# Homo sapiens STOM – Stomatin (entries 1 to 257 of 1285)

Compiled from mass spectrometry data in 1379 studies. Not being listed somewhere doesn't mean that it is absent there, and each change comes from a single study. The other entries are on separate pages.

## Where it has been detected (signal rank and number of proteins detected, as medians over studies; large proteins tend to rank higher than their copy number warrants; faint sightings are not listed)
  infected red blood cells (Plasmodium falciparum with Homo sapiens)	#16 of 1900 (1 study)
  vertebra bone marrow	#48 of 5400 (1 study)
  skull	#44 of 4200 (2 studies, 37 to 52)
  platelets	#43 of 3100 (7 studies, 30 to 64)
  pelvis bone marrow	#64 of 5500 (1 study)
  blood platelets	#46 of 2600 (4 studies, 34 to 120)
  vertebra	#71 of 5700 (1 study)
  bone marrow reticulocytes	#42 of 1700 (1 study)
  thrombus	#43 of 1800 (2 studies, 39 to 47)
  skull bone marrow	#71 of 4300 (1 study)
  blood neutrophils	#74 of 3500 (10 studies, middle half 64 to 86)
  PNT1A cells	#92 of 5300 (1 study)
  pelvis	#96 of 5400 (1 study)
  red blood cells	#29 of 490 (9 studies, middle half 26 to 37)
  reticulocytes	#45 of 1200 (1 study)
  lung alveoli	#56 of 1700 (1 study)
  neutrophils	#75 of 2900 (5 studies, 57 to 940)
  hepatocyte-like cells	#80 of 3300 (1 study)
  low-density neutrophils	#80 of 3200 (1 study)
  olfactory mucosa	#96 of 3300 (1 study)
  thoracic aorta	#150 of 6800 (1 study)
  hepatic stellate cells	#160 of 6400 (1 study)
  ABC-1 cells	#110 of 3300 (1 study)
  cardiac microtissue	#120 of 3300 (1 study)
  intervertebral disc (Homo sapiens with Mycobacterium tuberculosis)	#82 of 1400 (1 study)
  limbal epithelial stem cells	#150 of 4100 (1 study)
  anterior lens capsule	#180 of 5500 (1 study)
  temporal artery	#160 of 4200 (1 study)
  liver sinusoidal endothelial cells	#210 of 6800 (1 study)
  vertebral bone marrow	#71 of 760 (1 study)
  macrophages	#160 of 3600 (2 studies, 110 to 200)
  mature scar	#97 of 1400 (1 study)
  iPSC-derived midbrain progenitor cells	#210 of 6700 (1 study)
  epithelium overlying fibroblastic foci	#130 of 2500 (1 study)
  cancer-associated fibroblasts	#220 of 6700 (2 studies, 38 to 400)
  liver endothelial cells	#250 of 8400 (1 study)
  placental villi	#160 of 3200 (1 study)
  white blood cells	#130 of 2100 (2 studies, 120 to 130)
  occipital artery	#180 of 4200 (1 study)
  endothelial colony forming cells	#260 of 8300 (1 study)
  kidney stone	#58 of 400 (1 study)
  olfactory neuroepithelial cells	#160 of 2900 (1 study)
  iPSC-derived cardioids	#200 of 4600 (1 study)
  leukocytes	#90 of 880 (1 study)
  cardiac endothelial cells	#280 of 8400 (1 study)
  brown adipocytes	#170 of 3100 (1 study)
  alveoli	#120 of 1400 (1 study)
  aortic endothelial cells	#260 of 6100 (2 studies, 240 to 280)
  placental villi (Homo sapiens with Zika virus)	#190 of 3200 (1 study)
  mural thrombus	#140 of 1700 (1 study)
  testicular peritubular cells	#180 of 2600 (2 studies, 160 to 190)
  OCI-AML5 cells	#270 of 5900 (1 study)
  NCI-H292 cells	#160 of 2000 (1 study)
  MRC-5 cells	#210 of 3600 (2 studies, 100 to 330)
  blood	#110 of 950 (3 studies, 4 to 320)
  IMR-90 cells	#320 of 7500 (1 study)
  gingival crevicular fluid (Homo sapiens with microbial community)	#190 of 2500 (1 study)
  lung endothelial cells	#350 of 8500 (1 study)
  kidney endothelial cells	#360 of 8500 (1 study)
  bile	#180 of 2000 (2 studies, 120 to 230)
  brain endothelial cells	#380 of 8500 (1 study)
  cerebral thrombus	#96 of 530 (1 study)
  SGBS preadipocytes	#220 of 2600 (1 study)
  meninges	#230 of 2800 (2 studies, 42 to 410)
  H292 cells	#180 of 1700 (1 study)
  cytotrophoblast progenitor cells	#240 of 2900 (1 study)
  2102Ep cells	#250 of 3200 (1 study)
  KG-1a cells	#350 of 6000 (1 study)
  peripheral blood AML blasts	#340 of 5500 (1 study)
  TEX cells	#380 of 6800 (1 study)
  organotypic epidermis	#380 of 6700 (1 study)
  LX-2 cells	#400 of 7300 (2 studies, 81 to 720)
  lung	#260 of 3100 (11 studies, middle half 160 to 550)
  hCMEC/D3 cells	#350 of 5500 (2 studies, 100 to 600)
  saliva (microbial community with Homo sapiens)	#170 of 1200 (2 studies, 33 to 300)
  blood outgrowth endothelial cells	#440 of 8300 (1 study)
  peripheral blood leukemia cells	#360 of 5600 (3 studies, 340 to 400)
  synovial fibroblasts	#310 of 4100 (2 studies, 200 to 420)
  articular chondrocytes	#310 of 4000 (2 studies, 280 to 340)
  valve interstitial cells	#430 of 7600 (1 study)
  EA.hy926 cells	#440 of 7900 (2 studies, 420 to 460)
  skin dermal-epidermal junction	#150 of 920 (1 study)
  trophectoderm-like cells	#470 of 8600 (1 study)
  gingival fibroblasts (Homo sapiens with Human alphaherpesvirus 1)	#380 of 5200 (1 study)
  fibroblastic foci	#230 of 2000 (2 studies, 210 to 260)
  WI-38 cells	#260 of 2500 (1 study)
  adrenal medulla	#260 of 2400 (1 study)
  peripheral blood mononuclear cells	#410 of 5900 (5 studies, 120 to 960)
  melanoma	#450 of 7300 (3 studies, 210 to 980)
  gastric tumor stroma	#210 of 1500 (1 study)
  cholangiocytes	#460 of 7500 (1 study)
  3D bone model	#310 of 3300 (1 study)
  MEG-01 cells	#460 of 7300 (2 studies, 230 to 680)
  intervertebral disc	#200 of 1400 (1 study)
  HFF-1 cells (Homo sapiens with Human betaherpesvirus 5)	#380 of 5100 (1 study)
  rectal cancer	#340 of 4000 (1 study)
  alveolar type 2 epithelial cells	#280 of 2600 (1 study)
  liver metastasis	#460 of 7000 (1 study)
  adipocytes	#330 of 3700 (2 studies, 220 to 440)
  HepAD38 cells	#360 of 4400 (1 study)
  C3A cells	#320 of 3400 (1 study)
  honeycomb cyst airway	#330 of 3500 (1 study)
  retinal pigment epithelium	#460 of 7100 (1 study)
  tumor pericytes	#420 of 5600 (1 study)
  lung microvascular endothelial cells	#380 of 4600 (1 study)
  Kasumi-1 cells	#380 of 4500 (3 studies, 260 to 1800)
  lung fibroblasts on scaffold	#110 of 390 (1 study)
  small airway	#290 of 2600 (1 study)
  trigeminal ganglion	#270 of 2300 (1 study)
  HUVEC	#450 of 6000 (7 studies, 300 to 1100)
  wound fluid	#160 of 750 (1 study)
  skin tumor	#470 of 6500 (1 study)
  lung airway cells	#220 of 1500 (1 study)
  medulloblastoma tumor	#540 of 8300 (1 study)
  RERF-LC-KJ cells	#340 of 3300 (1 study)
  iris	#310 of 2800 (1 study)
  hepatocyte spheroids	#340 of 3200 (3 studies, 280 to 640)
  MRC-5 cells (Homo sapiens with Simian adenovirus Y25 with Severe acute respiratory syndrome coronavirus 2)	#460 of 5900 (1 study)
  imBMEP-A cells	#350 of 3500 (1 study)
  colon submucosa/wall	#330 of 3000 (1 study)
  bile duct	#320 of 2800 (2 studies, 230 to 400)
  skeletal muscle myotubes	#350 of 3400 (2 studies, 100 to 600)
  SK-MEL-28 cells	#510 of 7000 (2 studies, 360 to 660)
  CD34+ bone marrow cells	#400 of 4100 (1 study)
  lung adenocarcinoma cells	#460 of 5600 (3 studies, 370 to 590)
  surgical drain fluid	#260 of 1700 (1 study)
  osteoblasts	#540 of 7100 (1 study)
  HMy2.C1R cells	#560 of 7700 (1 study)
  SK-HEP-1 cells	#390 of 3600 (1 study)
  metastatic pancreatic ductal adenocarcinoma tumor	#540 of 7000 (1 study)
  CuFi-5 cells	#400 of 3700 (1 study)
  OMM2.3 cells	#380 of 3300 (1 study)
  patient-derived tumoroids	#530 of 6600 (1 study)
  placenta barrier model	#550 of 7000 (1 study)
  abdominal aorta	#160 of 600 (1 study)
  iPSC-derived macrophages	#450 of 4500 (4 studies, 270 to 740)
  brain microvascular endothelial cells	#470 of 4900 (5 studies, 270 to 780)
  skin-derived mast cells	#430 of 4100 (1 study)
  3D intestinal model	#220 of 1100 (1 study)
  TIG-3 cells	#560 of 6700 (1 study)
  primary hepatocytes	#480 of 4900 (3 studies, 380 to 710)
  proximal tubular epithelial cells	#560 of 6400 (1 study)
  femoral artery	#420 of 3600 (1 study)
  liver	#480 of 4700 (21 studies, middle half 370 to 660)
  subcutaneous adipose tissue	#390 of 3100 (4 studies, 220 to 790)
  intracellular in epithelial cells (Pseudomonas aeruginosa with Homo sapiens)	#460 of 4200 (1 study)
  hepatocytes	#430 of 3500 (7 studies, 350 to 530)
  pancreatic neuroendocrine neoplasm	#600 of 7000 (1 study)
  uterine fluid	#350 of 2400 (1 study)
  myospheres	#360 of 2500 (1 study)
  induced hepatocytes	#550 of 5900 (1 study)
  cartilage	#180 of 620 (1 study)
  HBLAK cells	#360 of 2400 (1 study)
  myocardium	#390 of 2800 (1 study)
  aortic valve	#450 of 3800 (1 study)
  WM239A cells	#620 of 7200 (1 study)
  ME-1 cells	#560 of 5800 (1 study)
  microglia	#630 of 7200 (1 study)
  carotid atherosclerotic plaque	#410 of 3000 (2 studies, 360 to 460)
  HFF-1 cells	#510 of 4700 (4 studies, 240 to 1200)
  dermal fibroblasts	#540 of 5300 (10 studies, middle half 410 to 660)
  liver spheroids	#450 of 3700 (2 studies, 340 to 560)
  trophectoderm stem cells	#410 of 3000 (1 study)
  spleen	#430 of 3200 (1 study)
  head and neck squamous cell carcinoma tumor	#720 of 9200 (1 study)
  olfactory bulb	#430 of 3000 (2 studies, 180 to 670)
  HEL92.1.7 cells	#590 of 5800 (1 study)
  intestinal organoid monolayers (Homo sapiens with microbial community)	#620 of 6300 (1 study)
  iPSC-derived microglia	#550 of 4800 (4 studies, 360 to 2200)
  HFE145 cells	#390 of 2400 (1 study)
  Tig120 fibroblasts	#470 of 3500 (1 study)
  epidermal keratinocytes	#470 of 3400 (2 studies, 220 to 720)
  Ewing sarcoma cells	#690 of 7300 (1 study)
  cultured adipocytes	#620 of 6000 (1 study)
  BJ fibroblasts	#400 of 2500 (1 study)
  sonicate fluid	#350 of 1900 (2 studies, 220 to 490)
  BT-549 cells	#630 of 5900 (4 studies, 94 to 2500)
  drain fluid	#320 of 1500 (1 study)
  hematopoietic stem cells	#490 of 3500 (1 study)
  breast milk	#180 of 460 (1 study)
  SET-2 cells	#640 of 5900 (1 study)
  visceral adipose tissue	#390 of 2300 (3 studies, 290 to 620)
  intermediate monocytes	#530 of 4100 (1 study)
  cardiac fibroblasts	#470 of 3200 (2 studies, 380 to 560)
  paraganglioma	#490 of 3500 (1 study)
  HEL cells	#620 of 5500 (1 study)
  Huh7 cells (Homo sapiens with Severe acute respiratory syndrome coronavirus 2)	#730 of 7600 (1 study)
  infrarenal aorta	#420 of 2300 (1 study)
  cultured breast cell line	#720 of 6900 (1 study)
  foreskin fibroblasts	#480 of 3000 (3 studies, 300 to 550)
  sputum	#270 of 960 (5 studies, 86 to 890)
  lung tumor	#600 of 4700 (5 studies, 280 to 790)
  HGEK-16 gingival keratinocytes (Homo sapiens with Aggregatibacter actinomycetemcomitans)	#500 of 3300 (1 study)
  BEAS-2B cells	#440 of 2500 (3 studies, 250 to 1200)
  VL-17A cells	#680 of 6100 (1 study)
  monocyte-derived macrophages	#580 of 4300 (9 studies, middle half 240 to 720)
  skin mast cells	#480 of 2900 (1 study)
  glomeruli	#310 of 1200 (4 studies, 190 to 430)
  thyroid gland	#560 of 4000 (3 studies, 300 to 770)
  gingival epithelial cells	#300 of 1100 (1 study)
  lentoid bodies	#830 of 8700 (1 study)
  A549-ACE2 cells (Homo sapiens with Severe acute respiratory syndrome-related coronavirus)	#670 of 5700 (1 study)
  Huh7 cells (Homo sapiens with Dengue virus)	#390 of 1800 (1 study)
  craniopharyngioma	#550 of 3600 (1 study)
  glomerulus	#390 of 1800 (5 studies, 280 to 940)
  jaw bone	#120 of 190 (1 study)
  MFM223 and MDA-MB-231 cells	#770 of 6900 (1 study)
  3D intestinal model (Homo sapiens with Entamoeba histolytica)	#330 of 1200 (1 study)
  umbilical vein endothelial cells	#600 of 4100 (6 studies, 190 to 1200)
  bone marrow mesenchymal stromal cells	#650 of 4800 (2 studies, 220 to 1100)
  Huh7 cells (Homo sapiens with SARS coronavirus)	#760 of 6500 (1 study)
  Huh7 cells	#760 of 6500 (12 studies, middle half 630 to 940)
  KG-1 cells	#730 of 6000 (1 study)
  uterosacral ligament	#280 of 870 (1 study)
  coronary artery smooth muscle cells	#570 of 3600 (2 studies, 280 to 860)
  pancreatic ductal adenocarcinoma cells	#360 of 1400 (1 study)
  A549-ACE2 cells	#750 of 6000 (2 studies, 700 to 800)
  HFFF2 cells	#800 of 6700 (1 study)
  pancreatic ductal adenocarcinoma xenograft (Homo sapiens with Mus musculus)	#520 of 2800 (1 study)
  interventricular septum	#720 of 5400 (1 study)
  peritoneum	#180 of 320 (1 study)
  endothelial cells	#650 of 4300 (1 study)
  brainstem	#630 of 4000 (1 study)
  colorectal tumor	#630 of 4000 (5 studies, 440 to 1300)
  NCI-H1650 cells	#570 of 3300 (1 study)
  HGEK-16 gingival keratinocytes (Homo sapiens with Aggregatibacter aphrophilus)	#570 of 3300 (1 study)
  UT-7 cells	#760 of 5900 (1 study)
  CD8+ CAR-T cells	#790 of 6400 (1 study)
  HGEK-16 gingival keratinocytes (Homo sapiens with Aggregatibacter aphrophilus with Aggregatibacter actinomycetemcomitans)	#570 of 3300 (1 study)
  pancreatic tumor	#710 of 5100 (4 studies, 610 to 1600)
  lymph node perfusate	#390 of 1500 (1 study)
  bronchial epithelial cells	#610 of 3700 (3 studies, 170 to 1100)
  breast tumor	#580 of 3200 (9 studies, middle half 410 to 850)
  melanoma tumor	#530 of 2700 (1 study)
  Huh7 cells (Homo sapiens with MERS coronavirus)	#840 of 6900 (1 study)
  D283 Med cells	#1000 of 9600 (1 study)
  A549-ACE2 cells (Homo sapiens with Severe acute respiratory syndrome coronavirus 2)	#790 of 6000 (2 studies, 730 to 850)
  dermal lymphatic endothelial cells	#700 of 4600 (1 study)
  appendix	#460 of 2000 (1 study)
  granulosa cells	#650 of 4000 (4 studies, 550 to 780)
  MD55A3 cells	#910 of 7700 (1 study)
  ocular surface	#410 of 1600 (1 study)
  colon	#680 of 4300 (8 studies, middle half 500 to 890)
  A375R cells	#780 of 5600 (1 study)
  MDA-MB-435 cells	#470 of 2000 (1 study)
  pericytes	#850 of 6500 (1 study)
  perirhinal cortex	#740 of 4900 (1 study)
  hepatic progenitor cells	#620 of 3400 (1 study)
  HBEC3-KT cells	#720 of 4600 (1 study)
  SK-MEL-239 cells	#730 of 4700 (1 study)
  skin	#600 of 3200 (12 studies, middle half 440 to 830)
  mammary gland	#330 of 950 (1 study)
  bronchoalveolar lavage fluid	#470 of 1900 (4 studies, 65 to 520)
  RPMI-8226 cells	#850 of 6200 (2 studies, 800 to 900)
  HepaRG cells	#510 of 2200 (3 studies, 190 to 650)
  mitral valve	#480 of 1900 (2 studies, 410 to 540)
  adipose tissue mast cells	#600 of 3000 (1 study)